**Rattus norvegicus Ppp4r1 (Serine/threonine-protein phosphatase 4 regulatory subunit 1)**

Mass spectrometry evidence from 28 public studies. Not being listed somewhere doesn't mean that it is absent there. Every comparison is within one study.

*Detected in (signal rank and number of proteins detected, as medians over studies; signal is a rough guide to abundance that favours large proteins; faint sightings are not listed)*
• spermatids: no. 460 of 4200 (1 study)
• spermatocytes: no. 600 of 4300 (1 study)
• testis: no. 770 of 3000 (4 studies, 610 to 930)
• Sertoli cells: no. 950 of 4400 (1 study)
• skeletal muscle: no. 920 of 3400 (1 study)
• cardiac fibroblasts: no. 1200 of 2800 (1 study)
• C6 cells: no. 820 of 1300 (1 study)
• primitive heart tube: no. 2000 of 7100 (1 study)
• NR8383 macrophages: no. 890 of 1300 (1 study)
• prostate: no. 1700 of 3900 (1 study)
• heart primordium: no. 2300 of 7200 (1 study)
• NR8383 cells: no. 2400 of 6000 (1 study)
• spleen: no. 1700 of 2600 (1 study)
• cultured neuronal cells: no. 2700 of 6300 (1 study)
• PC12 cells: no. 2100 of 3600 (3 studies, 790 to 2400)
• astrocytes: no. 2100 of 3700 (1 study)
• cardiomyocytes: no. 2300 of 4200 (2 studies, 1500 to 3100)
• neurointermediate lobe of pituitary: no. 3000 of 7300 (2 studies, 2700 to 3300)
• oligodendrocyte precursor cells: no. 2300 of 3400 (1 study)
• lung: no. 3100 of 5100 (3 studies, 1900 to 4200)
• INS-1 cells: no. 3100 of 5000 (1 study)
• cortical neurons: no. 3000 of 4700 (1 study)
• kidney: no. 3300 of 5100 (5 studies, 1800 to 4800)
• bone marrow mesenchymal stromal cells: no. 4000 of 7300 (1 study)
• INS-1E cells: no. 4700 of 10000 (1 study)
• liver: no. 3700 of 5900 (2 studies, 3100 to 4400)

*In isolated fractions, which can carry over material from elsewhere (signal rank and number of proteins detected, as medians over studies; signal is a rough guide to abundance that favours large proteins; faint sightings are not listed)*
• spermatids, manchette: no. 230 of 1700 (1 study)

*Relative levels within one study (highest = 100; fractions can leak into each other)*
• testis 100, brain 63, spleen 13, lung 10, down to liver 8
• skeletal muscle 100, testis 56, lung 8, kidney 7
• fractions of INS-1E cells: cytoplasm 100, whole 38, nucleus 5, membranes 4

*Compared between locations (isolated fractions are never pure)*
• Rattus norvegicus INS-1E cells; cytoplasm vs total lysate: 1.9x higher (n=3)
• Rattus norvegicus INS-1E cells; membrane fraction vs total lysate: 11x lower (n=3)
• Rattus norvegicus INS-1E cells; nucleus vs total lysate: 8.4x lower (n=3)
• Rattus norvegicus; liver vs brain: 8.8x lower (n=8, technical repeats)
• Rattus norvegicus; leg muscle vs kidney: 15x higher (n=4)
• Rattus norvegicus; testis vs liver, both fresh frozen: 10x higher (n=4)
• Rattus norvegicus; testis vs kidney: 7.9x higher (n=4)